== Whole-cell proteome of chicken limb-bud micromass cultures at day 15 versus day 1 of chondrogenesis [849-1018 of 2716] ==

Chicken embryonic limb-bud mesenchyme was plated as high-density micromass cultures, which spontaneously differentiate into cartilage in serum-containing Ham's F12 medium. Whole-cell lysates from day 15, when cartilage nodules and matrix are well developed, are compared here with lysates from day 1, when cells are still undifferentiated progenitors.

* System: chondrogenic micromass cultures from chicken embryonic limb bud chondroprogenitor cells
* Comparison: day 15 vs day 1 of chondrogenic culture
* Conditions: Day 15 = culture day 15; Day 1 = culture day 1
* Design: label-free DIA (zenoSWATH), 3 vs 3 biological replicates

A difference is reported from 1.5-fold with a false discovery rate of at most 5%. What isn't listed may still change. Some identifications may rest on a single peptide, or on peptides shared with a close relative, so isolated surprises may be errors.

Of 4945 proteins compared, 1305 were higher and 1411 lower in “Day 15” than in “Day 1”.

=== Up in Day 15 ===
Cytochrome b5 (CYB5A) [A0A1D5NYX6]: 3.3-fold, 3/3 agree, q=1e-07; Uncharacterized protein (CAB39L) [A0A1L1RL30]: 3.3-fold, 3/3 agree, q=5e-05; RING-type E3 ubiquitin transferase (CBLL1) [A0A1L1RSA4]: 3.3-fold, 3/3 agree, q=2e-05; Uncharacterized protein (INF2) [A0A3Q2TX61]: 3.3-fold, 3/3 agree, q=5e-06; Annexin (ANXA11) [A0A1D5PN32]: 3.3-fold, 3/3 agree, q=2e-07; Uncharacterized protein (LNPEP) [F1NNE7]: 3.3-fold, 3/3 agree, q=6e-07; Inositol-polyphosphate 5-phosphatase (INPP5K) [Q5ZLZ2]: 3.3-fold, 3/3 agree, q=0.0006; Uncharacterized protein (FBXO44) [F1NJI6]: 3.3-fold, 3/3 agree, q=7e-06; Glycylpeptide N-tetradecanoyltransferase (NMT2) [E1BTJ1]: 3.3-fold, 3/3 agree, q=1e-06; Uncharacterized protein (WFS1) [F1NQG0]: 3.3-fold, 3/3 agree, q=8e-07; Adenylyl cyclase-associated protein (CAP1) [A0A1D5Q032]: 3.3-fold, 3/3 agree, q=2e-06; MFS domain-containing protein (SLC2A13) [A0A1D5PZF7]: 3.3-fold, 2/2 agree, q=0.007; Prosaposin (PSAP) [A0A1D5PAE3]: 3.3-fold, 3/3 agree, q=8e-05; PRA1 family protein (ARL6IP5) [A0A452J822]: 3.3-fold, 3/3 agree, q=6e-07.
Transket_pyr domain-containing protein (TKTL1) [A0A1D5NWL4]: 3.2-fold, 3/3 agree, q=7e-08; Pyrroline-5-carboxylate reductase (PYCR1) [A0A1D5PKK0]: 3.2-fold, 3/3 agree, q=9e-08; Uncharacterized protein (ACBD3) [Q5ZJ14]: 3.2-fold, 3/3 agree, q=8e-07; GFO_IDH_MocA domain-containing protein (DHDH) [A0A1D5PTB3]: 3.2-fold, 3/3 agree, q=1e-05; SH3 domain-binding glutamic acid-rich-like protein (SH3BGRL3) [A0A1L1RWM3]: 3.2-fold, 3/3 agree, q=9e-07; Actin-related protein 2/3 complex subunit 4 (ARPC4) [A0A3Q3ANM5]: 3.2-fold, 3/3 agree, q=1e-07; CAP10 domain-containing protein (KDELC1) [E1BSM9]: 3.2-fold, 3/3 agree, q=2e-07; 6-phosphogluconate dehydrogenase, decarboxylating (PGD) [Q5ZIZ0]: 3.2-fold, 3/3 agree, q=7e-08; cGMP-dependent protein kinase (PRKG1) [A0A1D5PKL6]: 3.2-fold, 3/3 agree, q=8e-07; Uncharacterized protein (ENPP3) [A0A1D5PXN3]: 3.2-fold, 3/3 agree, q=1e-05; Uncharacterized protein (IFI35) [E1C4J8]: 3.2-fold, 3/3 agree, q=0.0002; Thrombospondin-2 (THBS2) [A0A3Q2UF62]: 3.2-fold, 3/3 agree, q=9e-05; Toll-interacting protein (TOLLIP) [F1P006]: 3.2-fold, 3/3 agree, q=5e-06; Phospholipase A2 (PLA2G4A) [A0A1D5NTC1]: 3.2-fold, 3/3 agree, q=1e-06.
Uncharacterized protein (UAP1L1) [A0A1D5P7D1]: 3.2-fold, 3/3 agree, q=5e-06; DnaJ homolog subfamily C member 3 (DNAJC3) [F1P053]: 3.2-fold, 3/3 agree, q=7e-07; V-type proton ATPase subunit a (a3) [Q9I8C8]: 3.2-fold, 3/3 agree, q=0.001; Uncharacterized protein (SRPX) [A0A3Q2TVG1]: 3.2-fold, 3/3 agree, q=0.01; Protein pelota homolog (PELO) [E1C0V6]: 3.2-fold, 3/3 agree, q=0.0001; p37NB protein (P37NB) [Q9DEQ5]: 3.2-fold, 3/3 agree, q=0.0008; Phosphoinositide phospholipase C (PLCD1) [E1C3D8]: 3.2-fold, 3/3 agree, q=2e-06; Uncharacterized protein (RNASET2) [E1C5F2]: 3.2-fold, 3/3 agree, q=0.001; Nuclear factor 1 (NFIB) [A0A1D5NWM2]: 3.2-fold, 3/3 agree, q=2e-05; Uncharacterized protein (IQGAP3) [A0A1D5PIZ8]: 3.2-fold, 3/3 agree, q=8e-08; Aldose 1-epimerase (GALM) [F1NZC0]: 3.2-fold, 3/3 agree, q=4e-07; EF-hand domain-containing protein (RCJMB04_3f15) [Q5ZM28]: 3.1-fold, 3/3 agree, q=3e-07; UDP-glucose 4-epimerase (GALE) [F1NWD1]: 3.1-fold, 3/3 agree, q=7e-06; Protein argonaute-3 (AGO3) [F1P3Z0]: 3.1-fold, 3/3 agree, q=7e-06.
Rho-associated protein kinase 2 (ROCK2) [A0A1D5NWB8]: 3.1-fold, 3/3 agree, q=1e-06; Uncharacterized protein (PURA) [A0A1D5PBN9]: 3.1-fold, 3/3 agree, q=3e-06; Voltage-dependent anion-selective channel protein 2 (VDAC2) [F6T197]: 3.1-fold, 3/3 agree, q=7e-08; Protein phospatase 3 regulatory subunit B alpha isoform type 1 (PPP3R1) [Q6VN51]: 3.1-fold, 2/2 agree, q=0.02; Protein mono-ADP-ribosyltransferase PARP3 (PARP3) [E1BSI0]: 3.1-fold, 3/3 agree, q=3e-05; Uncharacterized protein (CTSH) [F5CE71]: 3.1-fold, 3/3 agree, q=1e-05; Uncharacterized protein (F1NFY9): 3.1-fold, 3/3 agree, q=0.0001; Actin-related protein 2/3 complex subunit 3 (ARPC3) [E1C8Y3]: 3.1-fold, 3/3 agree, q=1e-07; Myosin-9 (MYH9) [A0A1D5PM19]: 3.1-fold, 3/3 agree, q=2e-07; Tetraspanin (TSPAN6) [E1C857]: 3.1-fold, 3/3 agree, q=8e-07; Uncharacterized protein (RAPH1) [A0A3Q2UJ82]: 3.1-fold, 3/3 agree, q=9e-05; Uncharacterized protein (RAB10) [A0A1D5PE33]: 3.1-fold, 3/3 agree, q=1e-07; Thioredoxin domain-containing protein (TMX4) [R4GFY2]: 3.1-fold, 3/3 agree, q=1e-06; Uncharacterized protein (TPM1) [A0A1D5NT47]: 3.1-fold, 3/3 agree, q=2e-07.
SH3 domain-containing protein (LOC107050955) [A0A3Q2U5W6]: 3.1-fold, 3/3 agree, q=1e-06; Superoxide dismutase (MNSOD) [Q9DDJ1]: 3-fold, 3/3 agree, q=5e-07; NADH-cytochrome b5 reductase (CYB5R1) [A0A1L1RZM9]: 3-fold, 3/3 agree, q=3e-07; Uncharacterized protein (DECR1) [A0A1D5PD86]: 3-fold, 3/3 agree, q=3e-07; Tetraspanin (CD81) [F1NW06]: 3-fold, 3/3 agree, q=1e-05; Carn_acyltransf domain-containing protein (CRAT) [A0A1D5Q004]: 3-fold, 3/3 agree, q=4e-05; CSD domain-containing protein (CARHSP1) [A0A3Q2TWK2]: 3-fold, 3/3 agree, q=1e-06; ENTH domain-containing protein (PICALM) [A0A1D5PFT8]: 3-fold, 3/3 agree, q=4e-06; Collagen alpha-1(XIV) chain (COL14A1) [A0A1D5P0F4]: 3-fold, 3/3 agree, q=0.0001; Alcohol dehydrogenase (NADP(+)) (AKR1A1) [A0A1L1RSF4]: 3-fold, 3/3 agree, q=4e-07; CMD domain-containing protein (LOC768709) [A0A3Q2UPA9]: 3-fold, 3/3 agree, q=6e-05; Tetraspanin (TSPAN3) [E1C6E5]: 3-fold, 3/3 agree, q=2e-06; Lysyl oxidase homolog (LOXL3) [A0A1D5NZU6]: 3-fold, 3/3 agree, q=0.002; Uncharacterized protein (SPECC1) [E1BVU7]: 3-fold, 3/3 agree, q=3e-05.
Diaphanous homologue (Q9DEH3): 3-fold, 3/3 agree, q=7e-06; Superoxide dismutase (SOD2) [F1NT19]: 3-fold, 3/3 agree, q=4e-07; Polypeptide N-acetylgalactosaminyltransferase (GALNT11) [E1BYU3]: 3-fold, 3/3 agree, q=0.004; LAM_G_DOMAIN domain-containing protein (COL15A1) [A0A1D5P9J0]: 3-fold, 3/3 agree, q=0.0002; Uncharacterized protein (ABCC1) [F1NM51]: 3-fold, 3/3 agree, q=0.0005; Muscleblind-like 1 isoform 2 (MBNL1) [A1EA71]: 3-fold, 3/3 agree, q=2e-06; Dynein axonemal-associated protein 1 (A0A3Q2TSX7): 3-fold, 3/3 agree, q=0.0002; Alpha-L-fucosidase (FUCA1) [F1P4X3]: 3-fold, 3/3 agree, q=2e-05; NTP_transferase domain-containing protein (GMPPA) [F1NYN9]: 3-fold, 3/3 agree, q=5e-06; Uncharacterized protein (ECI1) [A0A1D5P3S9]: 3-fold, 3/3 agree, q=3e-07; Uncharacterized protein (BANF1) [A0A1D5NXY4]: 3-fold, 3/3 agree, q=1e-05; Uncharacterized protein (ERLEC1) [F1NCV8]: 3-fold, 3/3 agree, q=5e-05; Uncharacterized protein (VPS26A) [F1NPH4]: 3-fold, 3/3 agree, q=3e-05; Hexokinase (HK1) [Q8AYP8]: 2.9-fold, 3/3 agree, q=3e-07.
TIP120 domain-containing protein (CAND2) [E1BVC2]: 2.9-fold, 3/3 agree, q=6e-06.

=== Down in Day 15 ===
Uncharacterized protein (ATF2) [A0A1D5NVQ6]: 3-fold, 2/2 agree, q=7e-05; Transforming growth factor-beta-induced protein ig-h3 (TGFBI) [A0A1D5PXP9]: 3-fold, 3/3 agree, q=4e-06; Uncharacterized protein (SMARCA1) [A0A3S5ZP89]: 3-fold, 3/3 agree, q=2e-06; Uncharacterized protein (FBLIM1) [E1C4X1]: 3-fold, 3/3 agree, q=0.0008; TIMELESS domain-containing protein (TIMELESS) [A0A1D5NWE2]: 3-fold, 2/2 agree, q=0.0003; Replication factor C subunit 1 (RCJMB04_9c6) [Q5ZKU2]: 3-fold, 2/2 agree, q=0.002; Paired type homeodomain protein (Alx-4) [O93582]: 3-fold, 3/3 agree, q=3e-06; RPA43_OB domain-containing protein (TWISTNB) [F1NJS0]: 3-fold, 2/2 agree, q=0.001; Protein kinase domain-containing protein (TLK1) [A0A1D5PFE5]: 3-fold, 3/3 agree, q=0.001; Integrator complex subunit 2 (INTS2) [F1P1Z0]: 3-fold, 3/3 agree, q=4e-05; V-SNARE coiled-coil homology domain-containing protein (VAMP3) [F1P4I3]: 3-fold, 3/3 agree, q=4e-05; Mothers against decapentaplegic homolog (Q9I9P1): 3-fold, 3/3 agree, q=6e-05; WD_REPEATS_REGION domain-containing protein (RCJMB04_30f6) [Q5ZI48]: 3-fold, 3/3 agree, q=1e-05; Tubulin beta chain (TUBB2A) [F1NYB1]: 3-fold, 3/3 agree, q=9e-07; XRCC1_N domain-containing protein (A0A3Q2U901): 3-fold, 3/3 agree, q=0.0009; Uncharacterized protein (RBM14) [A0A1D5PHL1]: 3-fold, 3/3 agree, q=2e-06; RIX1 domain-containing protein (A0A3Q2U2D3): 3-fold, 3/3 agree, q=2e-06; Uncharacterized protein (DNAJC7) [Q5F3X5]: 3-fold, 3/3 agree, q=5e-06; NADH-ubiquinone oxidoreductase chain 1 (ND1) [A0A343CVW7]: 3-fold, 3/3 agree, q=6e-06; CCT-beta (CCT2) [Q5F424]: 3-fold, 3/3 agree, q=3e-07; Uncharacterized protein (SCAF8) [F1NW30]: 3-fold, 3/3 agree, q=2e-06; Uncharacterized protein (CPS1) [F1N9N8]: 3-fold, 3/3 agree, q=7e-06; GTP-binding protein 1 (GTPBP1) [A0A1D5P2N4]: 3-fold, 3/3 agree, q=0.0002; DNA topoisomerase 2 (TOP2B) [A0A3Q2U225]: 2.9-fold, 3/3 agree, q=6e-07; Uncharacterized protein (CTNNA1) [E1C7M7]: 2.9-fold, 3/3 agree, q=4e-06; LRRcap domain-containing protein (SNRPA1) [F1NAC8]: 2.9-fold, 3/3 agree, q=2e-07; pre-rRNA processing protein FTSJ3 (FTSJ3) [A0A1D5PNW7]: 2.9-fold, 3/3 agree, q=1e-06; Squalene synthase (FDFT1) [Q5ZKW1]: 2.9-fold, 3/3 agree, q=0.0009; Uncharacterized protein (PTMA) [A0A1D5PPP9]: 2.9-fold, 3/3 agree, q=0.008; Perilipin (PLIN4) [A0A1D5P6V5]: 2.9-fold, 3/3 agree, q=8e-06.
Protein kinase domain-containing protein (RCJMB04_4h22) [Q5F3X9]: 2.9-fold, 3/3 agree, q=0.0001; Uncharacterized protein (SON) [A0A3Q2TXG3]: 2.9-fold, 3/3 agree, q=0.004; Uncharacterized protein (POLR1E) [A0A1L1RRA1]: 2.9-fold, 3/3 agree, q=0.002; Uncharacterized protein (TPRKB) [E1BXT5]: 2.9-fold, 3/3 agree, q=3e-05; BAF chromatin remodeling complex subunit BCL7A (E1BWB1): 2.9-fold, 3/3 agree, q=8e-07; Poly(A) polymerase (PAPOLB) [A0A1D5P5T8]: 2.9-fold, 3/3 agree, q=6e-06; Endoribonuclease Dicer (DICER1) [F1NJX0]: 2.9-fold, 3/3 agree, q=7e-06; Chloride conductance regulatory protein ICln (CLNS1A) [F1NYD4]: 2.9-fold, 3/3 agree, q=2e-05; Uncharacterized protein (PHF14) [A0A1D5PVJ2]: 2.9-fold, 2/2 agree, q=0.0005; AAA domain-containing protein (RFC4) [A0A1L1RUB9]: 2.9-fold, 3/3 agree, q=3e-06; Paired mesoderm homeobox protein 2 (PRRX2) [R4GIL1]: 2.9-fold, 3/3 agree, q=3e-05; Uncharacterized protein (RASA3) [Q5F442]: 2.9-fold, 3/3 agree, q=0.0008; Histone acetyltransferase (CREBBP) [F1NGB5]: 2.9-fold, 3/3 agree, q=0.0006; Uncharacterized protein (LTBP1) [A0A3Q3AKA0]: 2.9-fold, 3/3 agree, q=6e-06; Uncharacterized protein (NXF1) [A0A1D5P7W0]: 2.9-fold, 3/3 agree, q=1e-05; Fumarate hydratase, mitochondrial (FH) [Q5ZLD1]: 2.9-fold, 3/3 agree, q=2e-06; Uncharacterized protein (ARID2) [A0A1D5P2P6]: 2.9-fold, 3/3 agree, q=1e-05; RNA helicase (DDX42) [F1NJ40]: 2.9-fold, 3/3 agree, q=1e-05; Actin, gamma-enteric smooth muscle (ACTG2) [A0A3Q3AWV3]: 2.9-fold, 3/3 agree, q=4e-06; 39S ribosomal protein L37, mitochondrial (MRPL37) [F1NDE0]: 2.9-fold, 3/3 agree, q=7e-06; Ribosomal_L23eN domain-containing protein (RPL23A) [E1BS06]: 2.8-fold, 3/3 agree, q=2e-06; JmjC domain-containing protein (KDM3B) [F1NJZ2]: 2.8-fold, 3/3 agree, q=1e-05; RRM domain-containing protein (RBM7) [F1NGK7]: 2.8-fold, 3/3 agree, q=0.0002; Uncharacterized protein (POGZ) [A0A1D5PEI8]: 2.8-fold, 2/2 agree, q=0.007; dTMP kinase (DTYMK) [A0A1D5PKC2]: 2.8-fold, 3/3 agree, q=3e-05; Uncharacterized protein (C19orf43) [A0A3Q2U295]: 2.8-fold, 2/2 agree, q=8e-05; SCD domain-containing protein (STAG1) [A0A1D5NY78]: 2.8-fold, 3/3 agree, q=2e-05; Helix-destabilizing protein (HNRNPA1) [Q5ZLB3]: 2.8-fold, 3/3 agree, q=4e-07; Ribosomal RNA-processing protein 43 (EXOSC8) [A0A1D5PB13]: 2.8-fold, 3/3 agree, q=0.0007; Brix domain-containing protein (RPF1) [A0A1L1RLH8]: 2.8-fold, 3/3 agree, q=0.0002.
Uncharacterized protein (MAP1S) [A0A1D5P251]: 2.8-fold, 3/3 agree, q=2e-06; Tyrosine-protein kinase receptor (IGF-1R) [M1S0Z2]: 2.8-fold, 2/2 agree, q=0.0003; Med12 domain-containing protein (MED12) [A0A1D5PKY6]: 2.8-fold, 3/3 agree, q=0.0002; PPM-type phosphatase domain-containing protein (PPM1G) [A0A3Q2UCN9]: 2.8-fold, 3/3 agree, q=5e-06; Uncharacterized protein (MYH15) [F1NM49]: 2.8-fold, 3/3 agree, q=6e-06; Protein kinase domain-containing protein (CDK12) [E1BUG0]: 2.8-fold, 3/3 agree, q=4e-05; Uncharacterized protein (FBLN2) [F1NWN4]: 2.8-fold, 3/3 agree, q=0.0001; Uncharacterized protein (TRRAP) [E1C796]: 2.8-fold, 3/3 agree, q=4e-05; Histone deacetylase complex subunit SAP130 (SAP130) [E1BRK2]: 2.8-fold, 3/3 agree, q=0.0001; Nipped-B protein (LOC427439) [F1NJ66]: 2.8-fold, 3/3 agree, q=0.0003; USE1-like protein (USE1) [F6YX81]: 2.8-fold, 3/3 agree, q=0.0005; Evolutionarily conserved signaling intermediate in Toll pathway, mitochondrial (ECSIT) [A0A1D5PDN2]: 2.8-fold, 2/2 agree, q=0.0006; RRP12-like protein (RRP12) [A0A1D5NTC5]: 2.8-fold, 3/3 agree, q=1e-05; Histone deacetylase 10 (A0A1D5PN47): 2.8-fold, 3/3 agree, q=0.0001; Uncharacterized protein (SFPQ) [A0A1D5P8I3]: 2.8-fold, 3/3 agree, q=5e-07; RING-type E3 ubiquitin transferase (RC3H1) [A0A1D5P331]: 2.8-fold, 2/2 agree, q=0.03; DUF3504 domain-containing protein (QRICH1) [E1BTP9]: 2.7-fold, 2/2 agree, q=2e-05; Programmed cell death protein 4 (PDCD4) [F1NIY3]: 2.7-fold, 3/3 agree, q=5e-05; ARID domain-containing protein (ARID1B) [F1P479]: 2.7-fold, 3/3 agree, q=0.0001; RBR-type E3 ubiquitin transferase (ARIH1) [A0A1D5PH50]: 2.7-fold, 3/3 agree, q=0.0005; Uncharacterized protein (KIF21A) [A0A1D5PLP9]: 2.7-fold, 2/2 agree, q=0.0002; Uncharacterized protein (SAAL1) [R4GIB7]: 2.7-fold, 3/3 agree, q=0.005; Uncharacterized protein (CRKL) [F1P241]: 2.7-fold, 3/3 agree, q=3e-06; Uncharacterized protein (ZNF687) [A0A1D5PTU9]: 2.7-fold, 3/3 agree, q=0.0003; Uncharacterized protein (ANKS1A) [E1C898]: 2.7-fold, 2/2 agree, q=0.0007.